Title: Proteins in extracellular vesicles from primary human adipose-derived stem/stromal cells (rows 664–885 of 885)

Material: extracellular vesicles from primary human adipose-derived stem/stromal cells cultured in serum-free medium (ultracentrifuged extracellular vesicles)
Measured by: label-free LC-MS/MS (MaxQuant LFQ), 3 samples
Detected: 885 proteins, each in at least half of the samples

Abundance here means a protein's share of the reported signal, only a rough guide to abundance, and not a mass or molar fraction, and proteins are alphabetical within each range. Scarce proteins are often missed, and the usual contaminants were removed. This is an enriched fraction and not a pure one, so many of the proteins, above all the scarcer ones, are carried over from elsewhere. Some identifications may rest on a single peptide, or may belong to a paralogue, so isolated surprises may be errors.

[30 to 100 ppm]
AKR1C3/AKR1C4
ALDOC
ARL6IP1
CHP1
CKB
CPNE3
DYNLRB1/DYNLRB2
ENPP1
FHL2
GNAI3
GOT2
GPC1
IGSF8
ILK
LAMTOR5
P4HA1
PABPC1
PFKP
RALB
RPS14
STAM
STXBP3
TBCA
UGGT1

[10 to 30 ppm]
ACTR1A
ADD3
AKR1A1
AKR7A2
ALDH16A1
ALDH7A1
ANO6
ANTXR2
AP2A2
APMAP
ARF6
ATP1B1
BCAP31
CALHM5
CAPG
CAPN5
CASK
CDC37
CMPK1
COL18A1
COPB2
COPG1
CPE
CRABP2
CRIP2
CRK
CTSF
CTTN
DARS1
DCTN2
DDOST
DDX3X
DNAJA1
EIF2S1
EIF2S3/EIF2S3B
EIF3A
EIF3C/EIF3CL
EPHX1
ERP44
ESD
ESYT1
EVA1B
FAM234A
FLOT2
FNDC1
FZD7
GFPT1
GLO1
GNAI1
HEXA
HGS
HK1
HNRNPC
HSP90AB2P
HYOU1
IARS1
IST1
KHSRP
KRT18
LAP3
LARS1
LMAN1
LMAN2
LRRC32
LRRC59
MAP4
MAPK1
MEGF6
MRGPRF
MT-CO2
MTPN
NACA
NAGLU
NAPA
NCL
NCSTN
NME1
NPEPPS
NUCB2
NUTF2
OCC1
P3H1
PAFAH1B1
PCYOX1
PDLIM7
PEA15
PEF1
PGD
PGLS
PGRMC1
PHB2
PIP4K2A
PLTP
PNP
PPP1R12A
PPP3CA/PPP3CB
PRDX3
PRPS1/PRPS2
PSMC2
PSMC4
PSMC5
PSMC6
PSMD1
PSMD12
PSMD14
PSMD3
PSMD7
PSME2
PVR
RAB13
RAB23
RAB8A
RAB8B
RAP1A
RARS1
REEP5
RHOC
RPL22
RPL34
RPL36AL
RPL9
RPS13
RPS15
RPS19
RPS23
RPS24
RPS26/RPS26P11
RSU1
SCRN1
SDC2
SDF4
SEC23A
SEC31A
SEMA7A
SH3BGRL
SLC25A5
SLC7A1
SLIT3
SNAP23
SND1
SNX6
SSR4
STAT1
STMN1
STX12
STX7
STXBP1
SURF4
TARS1
TFG
TICAM2/TMED7
TIMP3
TMEM43
TMOD3
TNKS1BP1
TOM1
TSG101
TSPO
TTYH3
UBE2L3/UBE2L5
UTRN
VBP1
VPS35
VTA1
YARS1

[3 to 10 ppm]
ADGRE5
APRT
BROX
CAD
CRYZ
CTNNA2
CYFIP1
DDX1
EFR3A
EIF3E
GLRX3
HDLBP
IMPDH2
KPNA6/KPNA5/KPNA1
LTBP3
MTAP
OTUB1
PGM3
PI4KA/PI4KAP2
PICALM
PSMD13
PSME1
RAB21
SAR1A/SAR1B
SGCE
SKP1
SNTB2
UAP1
UQCRC1
VAPA
XPO1

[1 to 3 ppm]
KPNA4
MATR3